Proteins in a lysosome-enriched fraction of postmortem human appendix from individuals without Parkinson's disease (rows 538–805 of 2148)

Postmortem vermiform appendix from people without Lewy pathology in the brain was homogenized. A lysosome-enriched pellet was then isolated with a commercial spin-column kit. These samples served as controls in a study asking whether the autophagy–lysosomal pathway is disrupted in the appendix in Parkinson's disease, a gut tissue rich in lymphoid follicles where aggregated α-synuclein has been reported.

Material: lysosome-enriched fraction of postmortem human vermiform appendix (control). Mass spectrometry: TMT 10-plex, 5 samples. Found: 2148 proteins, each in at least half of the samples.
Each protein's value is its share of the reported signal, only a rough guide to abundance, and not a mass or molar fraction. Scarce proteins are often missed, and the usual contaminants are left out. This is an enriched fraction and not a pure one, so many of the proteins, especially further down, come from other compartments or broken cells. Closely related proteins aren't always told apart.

* HMGB2 – High mobility group protein B2  0.034%, annotated in: nucleus and chromosome
* MLEC – Malectin  0.034%, annotated in: endoplasmic reticulum
* CD59 – CD59 glycoprotein  0.034%, annotated in: cell membrane and secreted
* F2 – Prothrombin  0.034%, annotated in: secreted and extracellular space
* ERP29 – Endoplasmic reticulum resident protein 29  0.034%, annotated in: endoplasmic reticulum and melanosome
* GSTO1 – Glutathione S-transferase omega-1  0.034%, annotated in: cytoplasm and cytosol
* GYG1 – Glycogenin-1  0.034%, annotated in: cytoplasm and nucleus
* PSMA7 – Proteasome subunit alpha type-7  0.034%, annotated in: cytoplasm and nucleus
* UQCRC2 – Cytochrome b-c1 complex subunit 2, mitochondrial  0.034%, annotated in: mitochondrion
* GNB2 – Guanine nucleotide-binding protein G(I)/G(S)/G(T) subunit beta-2  0.034%, annotated in: cytoplasm and perinuclear region
* SLC25A24 – Mitochondrial adenyl nucleotide antiporter SLC25A24  0.034%, annotated in: mitochondrion
* GIMAP4 – GTPase IMAP family member 4  0.034%, annotated in: cytoplasm and cytosol
* ATP2B1 – plasma membrane calcium-transporting ATPase 1 isoform 5  0.034%
* ERP44 – Endoplasmic reticulum resident protein 44  0.034%, annotated in: endoplasmic reticulum
* ATP2A2 – Sarcoplasmic/endoplasmic reticulum calcium ATPase 2  0.034%, annotated in: endoplasmic reticulum and sarcoplasmic reticulum membrane
* PSME2 – Proteasome activator complex subunit 2  0.034%
* M6PR – Cation-dependent mannose-6-phosphate receptor  0.034%, annotated in: lysosome
* LMAN2 – Vesicular integral-membrane protein VIP36  0.034%, annotated in: endoplasmic reticulum and Golgi
* MFGE8 – Lactadherin  0.033%, annotated in: membrane and secreted
* LGALS3BP – Galectin-3-binding protein  0.033%, annotated in: secreted and extracellular space
* PYGL – Glycogen phosphorylase, liver form  0.033%, annotated in: cytoplasm and cytosol
* CAPZA1 – F-actin-capping protein subunit alpha-1  0.033%, annotated in: cytoplasm and cytoskeleton
* FUBP1 – far upstream element-binding protein 1 isoform 5  0.033%
* EIF4A2 – Eukaryotic initiation factor 4A-II  0.033%
* NIBAN2 – Protein Niban 2  0.033%, annotated in: cytoplasm and cytosol
* HSD17B12 – very-long-chain 3-oxoacyl-CoA reductase isoform X1  0.033%
* SRI – sorcin isoform X1  0.033%
* COX4I1 – Cytochrome c oxidase subunit 4 isoform 1, mitochondrial  0.033%, annotated in: mitochondrion
* SUCLA2 – Succinate--CoA ligase [ADP-forming] subunit beta, mitochondrial  0.033%, annotated in: mitochondrion
* ESYT1 – Extended synaptotagmin-1  0.033%, annotated in: endoplasmic reticulum and cell membrane
* IMPDH2 – inosine-5'-monophosphate dehydrogenase 2 isoform X1  0.033%
* CNDP2 – Cytosolic non-specific dipeptidase  0.032%, annotated in: cytoplasm
* TPD52L2 – tumor protein D54 isoform j  0.032%
* SLC12A2 – Solute carrier family 12 member 2  0.032%, annotated in: basolateral cell membrane
* HSPG2 – Basement membrane-specific heparan sulfate proteoglycan core protein  0.032%, annotated in: secreted and extracellular space
* ACSL1 – long-chain-fatty-acid--CoA ligase 1 isoform e  0.032%
* RPS2 – Small ribosomal subunit protein uS5  0.032%, annotated in: cytoplasm and nucleus
* SQOR – Sulfide:quinone oxidoreductase, mitochondrial  0.032%, annotated in: mitochondrion
* PA2G4 – Proliferation-associated protein 2G4  0.032%, annotated in: cytoplasm and nucleus
* UGGT1 – UDP-glucose:glycoprotein glucosyltransferase 1 isoform X3  0.032%
* AARS1 – Alanine--tRNA ligase, cytoplasmic  0.032%, annotated in: cytoplasm and nucleus
* ERLIN2 – erlin-2 isoform X1  0.032%
* COPB2 – Coatomer subunit beta'  0.031%, annotated in: cytoplasm and cytosol
* PLXNB2 – plexin-B2 isoform 4 precursor  0.031%
* RPL30 – Large ribosomal subunit protein eL30  0.031%, annotated in: cytoplasm
* LRPPRC – leucine-rich PPR motif-containing protein mitochondrial isoform X2  0.031%
* DLAT – dihydrolipoyllysine-residue acetyltransferase component of pyruvate dehydrogenase complex mitochondrial isoform 6  0.031%
* RPL10A – Large ribosomal subunit protein uL1  0.031%, annotated in: cytoplasm
* HSPA2 – Heat shock-related 70 kDa protein 2  0.031%, annotated in: cytoplasm and cytoskeleton
* SAR1A – Small COPII coat GTPase SAR1A  0.031%, annotated in: endoplasmic reticulum and Golgi
* CLIC1 – Chloride intracellular channel protein 1  0.031%, annotated in: nucleus and cytoplasm
* LRRC59 – Leucine-rich repeat-containing protein 59  0.031%, annotated in: microsome membrane and endoplasmic reticulum
* EEF1B2 – Elongation factor 1-beta  0.031%
* GBP1 – Guanylate-binding protein 1  0.031%, annotated in: cytoplasmic vesicle membrane and Golgi
* TPM2 – Tropomyosin beta chain  0.031%, annotated in: cytoplasm and cytoskeleton
* ARHGDIA – Rho GDP-dissociation inhibitor 1  0.03%, annotated in: cytoplasm
* RAP1A – Ras-related protein Rap-1A  0.03%, annotated in: cell membrane and cytoplasm
* CRYZ – Quinone oxidoreductase  0.03%, annotated in: cytoplasm
* ARF4 – ADP-ribosylation factor 4  0.03%, annotated in: Golgi and membrane
* DNAJB1 – DnaJ homolog subfamily B member 1  0.03%, annotated in: cytoplasm and nucleus
* YWHAH – 14-3-3 protein eta  0.03%
* ASS1 – Argininosuccinate synthase  0.03%, annotated in: cytoplasm and cytosol
* RPS17 – Small ribosomal subunit protein eS17  0.03%, annotated in: cytoplasm and nucleus
* CTSB – Cathepsin B  0.03%, annotated in: lysosome and melanosome
* ACTR1A – Alpha-centractin  0.03%, annotated in: cytoplasm and cytoskeleton
* GNA11 – Guanine nucleotide-binding protein subunit alpha-11  0.03%, annotated in: cell membrane and cytoplasm
* RAB18 – Ras-related protein Rab-18  0.03%, annotated in: endoplasmic reticulum and Golgi
* BST2 – Bone marrow stromal antigen 2  0.03%, annotated in: Golgi and cell membrane
* CPNE1 – copine-1 isoform c  0.03%
* LYN – Tyrosine-protein kinase Lyn  0.03%, annotated in: cell membrane and nucleus
* TM9SF2 – Transmembrane 9 superfamily member 2  0.03%, annotated in: endosome membrane and Golgi
* PRKAR1A – cAMP-dependent protein kinase type I-alpha regulatory subunit  0.03%, annotated in: cell membrane
* NARS1 – asparagine--tRNA ligase cytoplasmic isoform X1  0.03%
* UCHL1 – Ubiquitin carboxyl-terminal hydrolase isozyme L1  0.03%, annotated in: cytoplasm and endoplasmic reticulum
* KRT20 – Keratin, type I cytoskeletal 20  0.03%, annotated in: cytoplasm
* BZW1 – eIF5-mimic protein 2  0.029%
* ESD – S-formylglutathione hydrolase  0.029%, annotated in: cytoplasm and cytoplasmic vesicle
* SCP2 – Sterol carrier protein 2  0.029%, annotated in: peroxisome and cytoplasm
* PRKDC – DNA-dependent protein kinase catalytic subunit  0.029%, annotated in: nucleus and nucleolus
* RTN4 – Reticulon-4  0.029%, annotated in: endoplasmic reticulum and cell membrane
* VPS13C – Intermembrane lipid transfer protein VPS13C  0.029%, annotated in: mitochondrion and lipid droplet
* RPL19 – 60S ribosomal protein L19 isoform 2  0.029%
* TMED7-TICAM2 – TRAM adaptor with GOLD domain isoform 2 precursor  0.029%
* CYC1 – Cytochrome c1, heme protein, mitochondrial  0.029%, annotated in: mitochondrion
* PHGDH – D-3-phosphoglycerate dehydrogenase  0.029%
* AKR1B1 – Aldo-keto reductase family 1 member B1  0.029%, annotated in: cytoplasm
* PARP4 – Protein mono-ADP-ribosyltransferase PARP4  0.029%, annotated in: cytoplasm and nucleus
* LAMB1 – Laminin subunit beta-1  0.029%, annotated in: secreted and extracellular space
* TGFBI – Transforming growth factor-beta-induced protein ig-h3  0.029%, annotated in: secreted and extracellular space
* SLC3A2 – Amino acid transporter heavy chain SLC3A2  0.029%, annotated in: apical cell membrane and cell membrane
* SNAP23 – Synaptosomal-associated protein 23  0.029%, annotated in: cell membrane and synapse
* AP1G1 – AP-1 complex subunit gamma-1  0.029%, annotated in: Golgi and cytoplasmic vesicle
* TBCA – Tubulin-specific chaperone A  0.029%, annotated in: cytoplasm and cytoskeleton
* PHPT1 – 14 kDa phosphohistidine phosphatase  0.029%, annotated in: cytoplasm
* MAP2K1 – dual specificity mitogen-activated protein kinase kinase 1 isoform X1  0.028%
* HDLBP – vigilin isoform X2  0.028%
* ALDH2 – Aldehyde dehydrogenase, mitochondrial  0.028%, annotated in: mitochondrion
* QARS1 – Glutamine--tRNA ligase  0.028%, annotated in: cytoplasm and cytosol
* ARPC1B – Actin-related protein 2/3 complex subunit 1B  0.028%, annotated in: cytoplasm and cytoskeleton
* NCKAP1 – nck-associated protein 1 isoform X2  0.028%
* HLA-DPB1 – HLA class II histocompatibility antigen, DP beta 1 chain  0.028%, annotated in: cell membrane and endoplasmic reticulum
* SERPINA3 – Alpha-1-antichymotrypsin  0.028%, annotated in: secreted
* HADH – hydroxyacyl-coenzyme A dehydrogenase mitochondrial isoform 3  0.028%
* GPD1 – Glycerol-3-phosphate dehydrogenase [NAD(+)], cytoplasmic  0.028%, annotated in: cytoplasm
* FMNL1 – Formin-like protein 1  0.027%, annotated in: cytoplasm and cell membrane
* MUC13 – Mucin-13  0.027%, annotated in: cell membrane and apical cell membrane
* ORM1 – Alpha-1-acid glycoprotein 1  0.027%, annotated in: secreted
* CORO1C – coronin-1C isoform X1  0.027%
* VIL1 – Villin-1  0.027%, annotated in: cytoplasm and cytoskeleton
* SLK – STE20-like serine/threonine-protein kinase  0.027%, annotated in: cytoplasm
* RANBP1 – Ran-specific GTPase-activating protein  0.027%
* TMEM43 – Transmembrane protein 43  0.027%, annotated in: endoplasmic reticulum and nucleus
* FABP1 – Fatty acid-binding protein, liver  0.027%, annotated in: cytoplasm
* SPN – Leukosialin  0.027%, annotated in: membrane and cell projection
* EHD4 – EH domain-containing protein 4  0.027%, annotated in: early endosome membrane and recycling endosome membrane
* CSE1L – Exportin-2  0.027%, annotated in: cytoplasm and nucleus
* CALU – Calumenin  0.027%, annotated in: endoplasmic reticulum and Golgi
* HNRNPAB – Heterogeneous nuclear ribonucleoprotein A/B  0.027%, annotated in: nucleus and cytoplasm
* SCRN1 – Secernin-1  0.027%, annotated in: cytoplasm
* CDH13 – Cadherin-13  0.026%, annotated in: cell membrane and cytoplasm
* TPT1 – Translationally-controlled tumor protein  0.026%, annotated in: cytoplasm
* ECHS1 – Enoyl-CoA hydratase, mitochondrial  0.026%, annotated in: mitochondrion
* AIFM1 – Apoptosis-inducing factor 1, mitochondrial  0.026%, annotated in: mitochondrion and cytoplasm
* SNX9 – sorting nexin-9 isoform X1  0.026%
* G6PD – Glucose-6-phosphate 1-dehydrogenase  0.026%, annotated in: cytoplasm and cytosol
* FBLN1 – Fibulin-1  0.026%, annotated in: secreted and extracellular space
* PFKM – ATP-dependent 6-phosphofructokinase muscle type isoform 7  0.026%
* PPA1 – Inorganic pyrophosphatase  0.026%, annotated in: cytoplasm
* DBNL – Drebrin-like protein  0.026%, annotated in: cytoplasm and cytoskeleton
* ADGRE5 – Adhesion G protein-coupled receptor E5  0.026%, annotated in: cell membrane and secreted
* IGF2R – Cation-independent mannose-6-phosphate receptor  0.026%, annotated in: Golgi and endosome membrane
* CD34 – Hematopoietic progenitor cell antigen CD34  0.026%, annotated in: membrane
* APOH – Beta-2-glycoprotein 1  0.026%, annotated in: secreted
* STX12 – Syntaxin-12  0.026%, annotated in: endosome membrane and Golgi
* RPS16 – 40S ribosomal protein S16 isoform 2  0.026%
* PSMA4 – Proteasome subunit alpha type-4  0.026%, annotated in: cytoplasm and nucleus
* DCTN2 – dynactin subunit 2 isoform 5  0.026%
* RAD23B – UV excision repair protein RAD23 homolog B  0.026%, annotated in: nucleus and cytoplasm
* TMED9 – Transmembrane emp24 domain-containing protein 9  0.025%, annotated in: endoplasmic reticulum and Golgi
* MME – Neprilysin  0.025%, annotated in: cell membrane
* ITGAM – Integrin alpha-M  0.025%, annotated in: cell membrane and membrane raft
* BGN – Biglycan  0.025%, annotated in: secreted and extracellular space
* PSMC5 – 26S proteasome regulatory subunit 8  0.025%, annotated in: cytoplasm and nucleus
* PSMD1 – 26S proteasome non-ATPase regulatory subunit 1  0.025%
* NNT – NAD(P) transhydrogenase, mitochondrial  0.025%, annotated in: mitochondrion
* NAPA – Alpha-soluble NSF attachment protein  0.025%, annotated in: cell membrane
* DYNC1I2 – Cytoplasmic dynein 1 intermediate chain 2  0.025%, annotated in: cytoplasm and cytoskeleton
* ATP1A2 – Sodium/potassium-transporting ATPase subunit alpha-2  0.025%, annotated in: membrane and cell membrane
* PEBP1 – Phosphatidylethanolamine-binding protein 1  0.025%, annotated in: cytoplasm
* ATP6V1B2 – V-type proton ATPase subunit B, brain isoform  0.025%, annotated in: apical cell membrane and melanosome
* DDX3X – ATP-dependent RNA helicase DDX3X  0.025%, annotated in: cell membrane and nucleus
* RPL28 – Large ribosomal subunit protein eL28  0.024%, annotated in: cytoplasm
* SFPQ – splicing factor proline- and glutamine-rich isoform X2  0.024%
* ZYX – Zyxin  0.024%, annotated in: cytoplasm and cytoskeleton
* ELANE – Neutrophil elastase  0.024%, annotated in: cytoplasmic vesicle and phagosome
* UQCRC1 – Cytochrome b-c1 complex subunit 1, mitochondrial  0.024%, annotated in: mitochondrion
* IDH3A – isocitrate dehydrogenase  0.024%
* GNAI1 – Guanine nucleotide-binding protein G(i) subunit alpha-1  0.024%, annotated in: nucleus and cytoplasm
* UQCRFS1 – Cytochrome b-c1 complex subunit Rieske, mitochondrial  0.024%, annotated in: mitochondrion
* CFL2 – Cofilin-2  0.024%, annotated in: nucleus and cytoplasm
* CAMP – Cathelicidin antimicrobial peptide  0.024%, annotated in: secreted and vesicle
* PSMD3 – 26S proteasome non-ATPase regulatory subunit 3  0.024%
* CD99 – CD99 antigen  0.024%, annotated in: membrane
* ANK1 – Ankyrin-1  0.024%, annotated in: cytoplasm and cytoskeleton
* MPZ – myelin protein P0 isoform X1  0.024%
* PTMS – Parathymosin  0.024%
* HARS1 – Histidine--tRNA ligase, cytoplasmic  0.024%, annotated in: cytoplasm
* GMFG – Glia maturation factor gamma  0.024%
* RPL27A – Large ribosomal subunit protein uL15  0.024%, annotated in: cytoplasm
* COL12A1 – Collagen alpha-1(XII) chain  0.024%, annotated in: secreted and extracellular space
* MAOA – Amine oxidase [flavin-containing] A  0.024%, annotated in: mitochondrion
* DDAH2 – Putative hydrolase DDAH2  0.024%, annotated in: cytoplasm and mitochondrion
* DBI – Acyl-CoA-binding protein  0.023%, annotated in: endoplasmic reticulum and Golgi
* CD53 – leukocyte surface antigen CD53 isoform X1  0.023%
* PRKCB – Protein kinase C beta type  0.023%, annotated in: cytoplasm and nucleus
* EIF4G1 – Eukaryotic translation initiation factor 4 gamma 1  0.023%, annotated in: cytoplasm and nucleus
* HIP1 – Huntingtin-interacting protein 1  0.023%, annotated in: cytoplasm and nucleus
* SH3GLB1 – Endophilin-B1  0.023%, annotated in: cytoplasm and Golgi
* EPS8L3 – Epidermal growth factor receptor kinase substrate 8-like protein 3  0.023%, annotated in: cytoplasm
* C5 – Complement C5  0.023%, annotated in: secreted and target cell membrane
* EIF4A1 – Eukaryotic initiation factor 4A-I  0.023%, annotated in: cytoplasm and perinuclear region
* DSP – Desmoplakin  0.023%, annotated in: cell junction and desmosome
* ATP5PD – ATP synthase peripheral stalk subunit d, mitochondrial  0.023%, annotated in: mitochondrion
* RAB1A – Ras-related protein Rab-1A  0.023%, annotated in: Golgi and endoplasmic reticulum
* HPX – Hemopexin  0.023%, annotated in: secreted
* MXRA7 – Matrix-remodeling-associated protein 7  0.023%, annotated in: membrane
* HBD – Hemoglobin subunit delta  0.023%
* MARCKSL1 – MARCKS-related protein  0.023%, annotated in: cytoplasm and cytoskeleton
* RPS5 – Small ribosomal subunit protein uS7  0.023%, annotated in: cytoplasm and nucleus
* PTGS1 – Prostaglandin G/H synthase 1  0.023%, annotated in: microsome membrane and endoplasmic reticulum
* CD63 – CD63 antigen  0.023%, annotated in: cell membrane and lysosome
* GC – vitamin D-binding protein isoform X1  0.023%
* FSCN1 – Fascin  0.023%, annotated in: cytoplasm and cytosol
* AHSA1 – Activator of 90 kDa heat shock protein ATPase homolog 1  0.023%, annotated in: cytoplasm and cytosol
* MTHFD1 – C-1-tetrahydrofolate synthase, cytoplasmic  0.023%, annotated in: cytoplasm
* SIRPA – Tyrosine-protein phosphatase non-receptor type substrate 1  0.022%, annotated in: membrane
* COL3A1 – Collagen alpha-1(III) chain  0.022%, annotated in: secreted and extracellular space
* CFB – Complement factor B  0.022%, annotated in: secreted and cell surface
* CA2 – Carbonic anhydrase 2  0.022%, annotated in: cytoplasm and cell membrane
* ARPC1A – actin-related protein 2/3 complex subunit 1A isoform 2  0.022%
* PYGM – Glycogen phosphorylase, muscle form  0.022%
* FKBP4 – Peptidyl-prolyl cis-trans isomerase FKBP4  0.022%, annotated in: cytoplasm and cytosol
* AKR1A1 – Aldo-keto reductase family 1 member A1  0.022%, annotated in: cytoplasm and cytosol
* RALB – Ras-related protein Ral-B  0.022%, annotated in: cell membrane and midbody
* VARS1 – Valine--tRNA ligase  0.022%
* ANXA13 – Annexin A13  0.022%, annotated in: apical cell membrane and cell membrane
* EIF2S3 – Eukaryotic translation initiation factor 2 subunit 3  0.022%, annotated in: cytoplasm and cytosol
* NOMO2 – BOS complex subunit NOMO2  0.022%, annotated in: endoplasmic reticulum
* RAP1B – Ras-related protein Rap-1b  0.022%, annotated in: cell membrane and cytoplasm
* LAMA4 – Laminin subunit alpha-4  0.022%, annotated in: secreted and extracellular space
* SSB – Lupus La protein  0.022%, annotated in: nucleus
* ITIH2 – Inter-alpha-trypsin inhibitor heavy chain H2  0.022%, annotated in: secreted
* EPB41 – Protein 4.1  0.022%, annotated in: cytoplasm and cytoskeleton
* GLOD4 – Glyoxalase domain-containing protein 4  0.022%, annotated in: mitochondrion
* GSTP1 – Glutathione S-transferase P  0.022%, annotated in: cytoplasm and mitochondrion
* TUBA1A – Tubulin alpha-1A chain  0.022%, annotated in: cytoplasm and cytoskeleton
* MAPRE1 – Microtubule-associated protein RP/EB family member 1  0.022%, annotated in: cytoplasm and cytoskeleton
* OLA1 – Obg-like ATPase 1  0.022%, annotated in: cytoplasm and nucleus
* EVL – Ena/VASP-like protein  0.022%, annotated in: cytoplasm and cytoskeleton
* DDX19A – ATP-dependent RNA helicase DDX19A  0.022%, annotated in: cytoplasm and nucleus
* PCMT1 – protein-L-isoaspartate(D-aspartate) O-methyltransferase isoform X2  0.022%
* ETFB – Electron transfer flavoprotein subunit beta  0.021%, annotated in: mitochondrion
* KHSRP – Far upstream element-binding protein 2  0.021%, annotated in: nucleus and cytoplasm
* AGR2 – Anterior gradient protein 2 homolog  0.021%, annotated in: secreted and endoplasmic reticulum
* NEGR1 – neuronal growth regulator 1 isoform X1  0.021%
* GORASP2 – Golgi reassembly-stacking protein 2  0.021%, annotated in: Golgi and endoplasmic reticulum
* CHP1 – Calcineurin B homologous protein 1  0.021%, annotated in: nucleus and cytoplasm
* RPL9 – Large ribosomal subunit protein uL6  0.021%, annotated in: cytoplasm
* PRXL2A – Peroxiredoxin-like 2A  0.021%, annotated in: cytoplasm and secreted
* UGDH – UDP-glucose 6-dehydrogenase  0.021%
* SF3B3 – Splicing factor 3B subunit 3  0.021%, annotated in: nucleus
* SEC24C – protein transport protein Sec24C isoform X3  0.021%
* GSTK1 – Glutathione S-transferase kappa 1  0.021%, annotated in: peroxisome
* MYH14 – myosin-14 isoform X2  0.021%
* ITGAX – Integrin alpha-X  0.021%, annotated in: membrane
* EPS15L1 – Epidermal growth factor receptor substrate 15-like 1  0.021%, annotated in: cell membrane and nucleus
* PRELP – Prolargin  0.021%, annotated in: secreted and extracellular space
* TSN – Translin  0.021%, annotated in: cytoplasm and nucleus
* UBE2N – Ubiquitin-conjugating enzyme E2 N  0.021%, annotated in: nucleus and cytoplasm
* PCBP1 – Poly(rC)-binding protein 1  0.021%, annotated in: nucleus and cytoplasm
* RARS1 – Arginine--tRNA ligase, cytoplasmic  0.021%, annotated in: cytoplasm and cytosol
* CAVIN2 – Caveolae-associated protein 2  0.02%, annotated in: cytoplasm and cytosol
* RSU1 – Ras suppressor protein 1  0.02%
* SNX3 – Sorting nexin-3  0.02%, annotated in: early endosome and cytoplasmic vesicle
* ECH1 – delta(3 5)-Delta(2 4)-dienoyl-CoA isomerase mitochondrial isoform X3  0.02%
* CAP2 – adenylyl cyclase-associated protein 2 isoform 3  0.02%
* TFRC – Transferrin receptor protein 1  0.02%, annotated in: cell membrane and melanosome
* GMDS – GDP-mannose 4,6 dehydratase  0.02%
* LMNB2 – Lamin-B2  0.02%, annotated in: nucleus
* PSMC2 – 26S proteasome regulatory subunit 7  0.02%, annotated in: cytoplasm
* HSPB6 – Heat shock protein beta-6  0.02%, annotated in: cytoplasm and nucleus
* DMBT1 – Scavenger receptor cysteine-rich domain-containing protein DMBT1  0.02%, annotated in: secreted
* ADD1 – Alpha-adducin  0.02%, annotated in: cytoplasm and cytoskeleton
* PITPNA – Phosphatidylinositol transfer protein alpha isoform  0.02%, annotated in: cytoplasm and nucleus
* TECR – Very-long-chain enoyl-CoA reductase  0.02%, annotated in: endoplasmic reticulum
* RNF213 – E3 ubiquitin-protein ligase RNF213  0.02%, annotated in: cytoplasm and cytosol
* HPCAL1 – Hippocalcin-like protein 1  0.02%, annotated in: membrane
* SH3BGRL3 – SH3 domain-binding glutamic acid-rich-like protein 3  0.019%, annotated in: cytoplasm and cytosol
* OTUB1 – Ubiquitin thioesterase OTUB1  0.019%, annotated in: cytoplasm
* RAB8A – Ras-related protein Rab-8A  0.019%, annotated in: cell membrane and Golgi
* PSMC1 – 26S proteasome regulatory subunit 4  0.019%, annotated in: cytoplasm and nucleus
* XPO1 – Exportin-1  0.019%, annotated in: cytoplasm and nucleus
* ITLN1 – Intelectin-1  0.019%, annotated in: cell membrane and secreted
* RRAS2 – Ras-related protein R-Ras2  0.019%, annotated in: cell membrane and Golgi
* ATP5PB – ATP synthase peripheral stalk subunit b, mitochondrial  0.019%, annotated in: mitochondrion
* CD81 – CD81 antigen isoform X1  0.019%
* POSTN – Periostin  0.019%, annotated in: Golgi and secreted
* CACYBP – Calcyclin-binding protein  0.019%, annotated in: nucleus and cytoplasm